## At3g06320, 50S ribosomal protein L33, chloroplastic in Arabidopsis thaliana

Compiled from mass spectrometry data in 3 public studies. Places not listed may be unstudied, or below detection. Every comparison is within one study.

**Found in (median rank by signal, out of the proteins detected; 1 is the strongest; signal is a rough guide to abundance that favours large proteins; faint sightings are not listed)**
- whole plant	no. 5800 of 8400 (2 studies, 4500 to 7200)

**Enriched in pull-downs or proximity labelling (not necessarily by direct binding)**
- streptavidin pull-downs from 7-day-old Arabidopsis thaliana seedlings expressing TurboID-Venus-ROP6 vs streptavidin pull-downs from 7-day-old Arabidopsis thaliana seedlings expressing TurboID-YFP; TurboID-ROP6 pull-down vs TurboID-YFP alone, both mock-treated: 4.7x (n=3)
- streptavidin pull-downs from 7-day-old Arabidopsis thaliana seedlings expressing TurboID-Venus-ROP6 vs streptavidin pull-downs from 7-day-old Arabidopsis thaliana seedlings expressing TurboID-YFP; TurboID-ROP6 pull-down vs TurboID-YFP alone, both IAA-treated: 3x (n=3)